Title: Collagen type XIV alpha 1 chain (COL14A1) in Felis catus [A0A337RZD5]

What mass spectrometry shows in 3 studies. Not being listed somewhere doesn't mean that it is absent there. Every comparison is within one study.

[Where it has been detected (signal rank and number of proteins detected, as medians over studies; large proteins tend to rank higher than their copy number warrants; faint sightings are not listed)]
* blood serum  #390 of 1600 (1 study)
* connective tissue  #490 of 1800 (1 study)
* skeletal muscle  #1400 of 2100 (1 study)
* oocytes  #1800 of 3200 (1 study)